== Plasma metabolites at metritis diagnosis in Holstein cows compared with healthy herdmates ==

Blood plasma was taken from Holstein cows on the day they were diagnosed with metritis, a postpartum uterine infection with fetid, watery, reddish-brown discharge, and from herdmates without metritis sampled at a matched day after calving. Diagnosis fell between about 3 and 10 days after calving. Plasma was profiled by untargeted gas chromatography time-of-flight mass spectrometry.

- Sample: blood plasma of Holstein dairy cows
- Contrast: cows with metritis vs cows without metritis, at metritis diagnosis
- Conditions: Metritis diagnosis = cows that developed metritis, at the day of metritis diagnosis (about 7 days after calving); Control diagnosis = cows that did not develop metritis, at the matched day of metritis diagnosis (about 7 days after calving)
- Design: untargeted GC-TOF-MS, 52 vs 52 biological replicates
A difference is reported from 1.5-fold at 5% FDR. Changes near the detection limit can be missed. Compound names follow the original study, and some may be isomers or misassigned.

Of 259 compounds compared, 7 were higher and 5 lower in “Metritis diagnosis” than in “Control diagnosis”.

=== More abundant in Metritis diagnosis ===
metabolite,fold,consistent_replicates,q
5-Aminovaleric acid,3×,48/52,6e-16
3-(4-Hydroxyphenyl)propionic acid,2.6×,47/52,4e-13
Oxalic acid,2×,47/52,0.0004
Serotonin,2×,39/52,0.002
2-Hydroxybutyric acid,2×,43/52,2e-05
Piperidone,1.6×,43/52,0.0001
Mannose,1.6×,51/52,3e-08

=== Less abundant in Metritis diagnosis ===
metabolite,fold,consistent_replicates,q
Citric acid,2.1×,48/52,1e-08
Isocitric acid,1.6×,48/52,1e-09
2-Hydroxy-2-methylbutanoic acid,1.6×,40/52,0.0003
Indole-3-propionic acid,1.6×,42/52,0.0009
Allantoic acid,1.6×,47/52,8e-09

5-Aminovaleric acid, three times higher in affected cows, and 3-(4-hydroxyphenyl)propionic acid are products of bacterial breakdown of lysine and aromatic amino acids. Serotonin and 2-hydroxybutyric acid are raised, while the citric acid cycle intermediates citric and isocitric acid are lower. Indole-3-propionic acid, a gut microbial tryptophan metabolite, is also lower in cows with metritis.